**ILRUN (Protein ILRUN) in Homo sapiens**

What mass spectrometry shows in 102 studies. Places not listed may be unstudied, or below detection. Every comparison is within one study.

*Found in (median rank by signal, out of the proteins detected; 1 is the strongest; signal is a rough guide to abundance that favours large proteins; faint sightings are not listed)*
• germinal vesicle oocytes [rank 560 of 6000 (1 study)]
• 2-cell embryo [rank 810 of 6100 (1 study)]
• naive pluripotent stem cells [rank 2700 of 4300 (1 study)]
• stem cell-derived cerebral organoids [rank 3100 of 5600 (1 study)]
• RKO cells [rank 3600 of 7000 (1 study)]
• embryoid bodies [rank 4600 of 9500 (1 study)]
• RC-K8 cells [rank 4300 of 7800 (1 study)]
• PC-3 cells [rank 4300 of 7700 (2 studies, 3300 to 5400)]
• THP-1 macrophages [rank 3700 of 5500 (1 study)]
• Ramos cells [rank 4100 of 6800 (1 study)]
• OV81.2 cells [rank 4200 of 7200 (1 study)]
• MIA PaCa-2 cells [rank 4200 of 7000 (1 study)]
• melanoma cells [rank 4400 of 7400 (1 study)]
• MCF10A cells [rank 4600 of 8400 (2 studies, 3500 to 5800)]
• iPSC-derived microglia [rank 4100 of 6500 (1 study)]
• HAP1 cells [rank 4400 of 7100 (3 studies, 4100 to 4500)]
• prostate cancer organoids [rank 4400 of 7100 (1 study)]
• HEK293T cells [rank 4700 of 8000 (6 studies, 2300 to 6300)]
• HCT116 cells [rank 4100 of 6000 (3 studies, 3400 to 7100)]
• K562 cells [rank 4400 of 7100 (11 studies, middle half 3600 to 4700)]
• THP-1 cells [rank 4100 of 5900 (1 study)]
• lymphoma cell lines [rank 5200 of 9100 (1 study)]
• foreskin fibroblasts [rank 5100 of 8800 (1 study)]
• HEK293 cells [rank 4600 of 7200 (11 studies, middle half 4400 to 5300)]
• OVCAR-8 cells [rank 4400 of 6600 (1 study)]
• H460 cells [rank 4400 of 6500 (1 study)]
• renal proximal tubular epithelial cells (Homo sapiens with BK polyomavirus) [rank 4400 of 6400 (1 study)]
• GSC456 glioblastoma stem cells [rank 4600 of 7000 (1 study)]
• renal proximal tubular epithelial cells [rank 4400 of 6400 (1 study)]
• 1321N1 cells [rank 5800 of 11000 (1 study)]
• MCF-7 cells [rank 4900 of 7700 (4 studies, 4200 to 6000)]
• QBI-293 cells [rank 4800 of 7000 (1 study)]
• induced pluripotent stem cells [rank 5100 of 8000 (5 studies, 4500 to 6600)]
• HepG2 cells [rank 4900 of 7300 (1 study)]
• Jurkat cells [rank 5000 of 7500 (1 study)]
• LP-1 cells [rank 5200 of 8100 (1 study)]
• MDA-MB-468 cells [rank 6000 of 11000 (1 study)]
• HaCaT cells [rank 5500 of 9000 (2 studies, 5500 to 5600)]
• U2OS cells [rank 5500 of 8700 (3 studies, 4700 to 5600)]
• HEK293 Flp-In cells [rank 5400 of 8400 (1 study)]
• OV231 cells [rank 5000 of 7200 (1 study)]
• Merkel cell carcinoma xenograft tumor (Homo sapiens with Mus musculus) [rank 6100 of 11000 (1 study)]
• MEG-01 cells [rank 5100 of 7400 (1 study)]
• Huh7 cells [rank 6500 of 11000 (1 study)]
• LNCaP cells [rank 6000 of 8800 (1 study)]
• MDA-MB-231 cells [rank 6200 of 9300 (2 studies, 5900 to 6400)]
• trophectoderm-like cells [rank 5900 of 8600 (1 study)]
• iPSC-derived cardiomyocytes [rank 6800 of 11000 (1 study)]
• NCI-H660 cells [rank 6300 of 9500 (1 study)]
• colorectal tumor [rank 6500 of 10000 (1 study)]
• prostate cancer cells [rank 6400 of 9600 (1 study)]
• SK-MEL-28 cells [rank 7200 of 11000 (1 study)]
• LS180 cells [rank 7500 of 11000 (1 study)]

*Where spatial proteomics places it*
• cytosol [HEK293 cells, CFBE41o- cells]

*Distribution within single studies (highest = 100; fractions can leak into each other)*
• haematopoietic and lymphoid cancer cell lines 100, prostate cancer cell lines 86, urinary tract cancer cells 75, breast cancer cell lines 70, down to thyroid cancer cells 28
• HCC2157 cells 100, HCC1937 cells 62, BT-549 cells 59, MDA-MB-468 cells 58, down to HCC1599 cells 45

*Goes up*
• embryoid body differentiation vs undifferentiated stem cells [embryoid bodies differentiated from human HS980 embryonic stem cells vs human HS980 embryonic stem cells]: 2.2-fold (n=3)
• Sendai virus (8 h) vs uninfected [human fibroblast cells]: 1.4-fold (n=2)
• abasic-modified miR-34a vs negative control siRNA [human HEK293T cells]: 1.3-fold (n=5)
• cysteine-free medium vs complete medium (24 h) [human HEK293T cells]: 6.3-fold (n=4)
• elesclomol with CuCl2 vs vehicle (DMSO) [human HT-1080 fibrosarcoma cells]: 1.4-fold (n=3)
• induced hepatocytes vs iPSCs, both control [induced hepatocytes differentiated from human iPSCs in culture vs human induced pluripotent stem cells]: quantified only in iHep control (n=5)
• differentiation day 1 (24 h) vs proliferating myoblasts (day -1) [immortalized human KM155C25 skeletal muscle satellite cells]: 1.3-fold (n=3)
• tamoxifen-resistant (TAMR) vs parental, both serum-starved and unstimulated [human MCF7 breast cancer cells]: 1.6-fold (n=3)
• tamoxifen-resistant (TAMR) cells with 4-hydroxytamoxifen vs parental cells in normal medium [human MCF7 breast cancer cells]: 1.5-fold (n=3)
• rosiglitazone vs DMSO (4 days) [in vitro differentiated human SGBS adipocytes]: 1.7-fold (n=4)
• rosiglitazone vs DMSO (8 days) [in vitro differentiated human SGBS adipocytes]: 1.6-fold (n=3)

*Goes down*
• 22Rv1 prostate cancer cells vs benign RWPE-1 cells, both in MEM [human 22Rv1 prostate cancer cells vs human RWPE-1 benign prostate epithelial cells]: 1.9-fold (n=3)
• cortical organoids (IDMA medium) vs undifferentiated iPSCs [10-week cortical organoids differentiated from human induced pluripotent stem cells vs human induced pluripotent stem cells (UCLiOO017-A-1 line)]: quantified only in iPSC (n=3)
• hypoxia (1% O2, 1 week) vs normoxia (21% O2) [human HEK293 wild-type cells]: 1.8-fold (n=3)
• day 8 vs day 0 of neuronal differentiation [H9 human embryonic stem cells differentiating into induced neurons by NGN2 induction]: 1.4-fold (n=2)
• day 7 of neuronal induction vs undifferentiated iPSCs [human iPSC-derived cells carrying doxycycline-inducible NGN2, cultured feeder-free]: 1.7-fold (n=3)
• day 14 of neuronal induction vs undifferentiated iPSCs [human iPSC-derived cells carrying doxycycline-inducible NGN2, cultured feeder-free]: 1.6-fold (n=3)
• day 7 of neuronal differentiation vs undifferentiated iPSCs [human KOLF2.1J iPSCs differentiated into neurons in culture]: 3.4-fold (n=5)
• day 10 of neuronal differentiation vs undifferentiated iPSCs [human KOLF2.1J iPSCs differentiated into neurons in culture]: 2.8-fold (n=5)
• day 14 of neuronal differentiation vs undifferentiated iPSCs [human KOLF2.1J iPSCs differentiated into neurons in culture]: 2.2-fold (n=5)
• day 21 of neuronal differentiation vs undifferentiated iPSCs [human KOLF2.1J iPSCs differentiated into neurons in culture]: 5.3-fold (n=5)
• day 4 of differentiation vs day 0 iPSCs [human Ff-I01 iPSCs differentiated into hepatocyte-like cells in 2D culture]: 1.6-fold (n=2)
• day 7 of differentiation vs day 0 iPSCs [human Ff-I01 iPSCs differentiated into hepatocyte-like cells in 2D culture]: 1.9-fold (n=3)
• day 9 of differentiation vs day 0 iPSCs [human Ff-I01 iPSCs differentiated into hepatocyte-like cells in 2D culture]: 1.9-fold (n=3)
• day 11 of differentiation vs day 0 iPSCs [human Ff-I01 iPSCs differentiated into hepatocyte-like cells in 2D culture]: 2-fold (n=3); this study has 3 more such comparisons
• chronic BRAF-inhibitor resistant vs parental, both DMSO-treated [human K029A melanoma cells]: 2.1-fold (n=3)
• LNCaP prostate cancer cells vs benign RWPE-1 cells, both in MEM [human LNCaP prostate cancer cells vs human RWPE-1 benign prostate epithelial cells]: 2.1-fold (n=3)
• long-term estrogen-deprived (LTED) cells in their own estrogen-free medium vs parental cells in normal medium [human MCF7 breast cancer cells]: 1.6-fold (n=3)
• long-term estrogen deprivation vs parental regular medium [human MCF7 breast cancer cells]: 1.6-fold (n=3)
• PRLX-93936 (500 nM, 10 h) vs DMSO [human PANC-1 pancreatic cancer cells]: 2.9-fold (n=3)
• 500 nM brequinar (7 days) vs DMSO [human PaTu-8902 pancreatic cancer cells]: 1.5-fold (n=3)
• 5 uM brequinar (7 days) vs DMSO [human PaTu-8902 pancreatic cancer cells]: 1.4-fold (n=3)
• 5 uM brequinar (24 h) vs DMSO [human PaTu-8988T pancreatic cancer cells]: 1.4-fold (n=3)
• KSFM vs MEM culture medium in RWPE-1 cells [human RWPE-1 benign prostate epithelial cells]: 1.6-fold (n=3)
• 10 µM TBBPA vs DMSO (8 days) [in vitro differentiated human SGBS adipocytes]: 2-fold (n=4)
• 10 µM TCBPA vs DMSO (8 days) [in vitro differentiated human SGBS adipocytes]: 1.7-fold (n=4)
• Semliki Forest virus infection vs mock [human THP-1 cells]: quantified only in mock (n=4)
• MVA infection (12 h) vs mock-infected (12 h) [PMA-differentiated human THP-1 macrophages]: 1.4-fold (n=2)

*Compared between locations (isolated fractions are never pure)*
• nucleus vs cytosol, resting cells [Homo sapiens CD4+ T cells]: 3.1-fold lower (n=3)
• membrane/organelle fraction vs cytosol, resting cells [Homo sapiens CD4+ T cells]: 2.1-fold lower (n=3)
• RKO cells vs iPSCs [Homo sapiens]: 3-fold higher (n=3)

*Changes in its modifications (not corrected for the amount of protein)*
• S215 phosphorylation (Q9H6K1): 10% serum (10 min) vs untreated [human cardiac myocytes (HCM) in culture]: 2.2-fold lower (n=4)
• S215 phosphorylation (Q9H6K1): MRTX1257 (24 h) vs DMSO [human NCI-H358 lung cancer cells]: 1.5-fold lower (n=4)
• S215 phosphorylation (Q9H6K1): MRTX1257 (72 h) vs DMSO [human NCI-H358 lung cancer cells]: 1.8-fold higher (n=4)
• S215 phosphorylation (Q9H6K1): MRTX1257 (24 h) vs DMSO [human MIA PaCa-2 pancreatic cancer cells]: 1.5-fold lower (n=4)
• S215 phosphorylation (Q9H6K1): 10% serum (10 min) vs untreated [human ML-1 cells]: 1.8-fold lower (n=4)
• S215 phosphorylation (Q9H6K1): DYRK1B-SFB overexpression (doxycycline, 36 h) vs DYRK1B control line [human RPE1 epithelial cells]: 2-fold lower (n=2)
• S215 phosphorylation (Q9H6K1): 4 days vs 0 min of differentiation [human pluripotent stem cells differentiating into cerebral organoids]: 2-fold lower (n=4)
• S215 phosphorylation (Q9H6K1): 8 days vs 0 min of differentiation [human pluripotent stem cells differentiating into cerebral organoids]: 2-fold lower (n=4)
• S215 phosphorylation (Q9H6K1): LB-100 (4 µM, 12 h) vs untreated [human SW-480 colorectal adenocarcinoma cells]: 1.6-fold higher (n=4)
• S215 phosphorylation (Q9H6K1): MRTX1257 (24 h) vs DMSO [human SW837 colorectal cancer cells]: 1.7-fold lower (n=4)
• S215 phosphorylation (Q9H6K1): 10 µM ALGERNON (72 h) vs untreated [human U251 glioblastoma cells]: 2.1-fold higher (n=4)
• S222 phosphorylation (Q9H6K1): 30 min anti-IgM stimulation vs unstimulated, both with DMSO solvent [human BL-2 Burkitt lymphoma cells]: 1.5-fold lower (n=2)
• S222 phosphorylation (Q9H6K1): 4 days vs 0 min of differentiation [human pluripotent stem cells differentiating into cerebral organoids]: 1.6-fold lower (n=4)
• S222 phosphorylation (Q9H6K1): 8 days vs 0 min of differentiation [human pluripotent stem cells differentiating into cerebral organoids]: 2.1-fold lower (n=4)
• S272 phosphorylation (Q9H6K1): cisplatin for 24 h vs untreated, V5-CT45 cells [human OVCAR5 ovarian cancer cells]: 2-fold lower (n=4)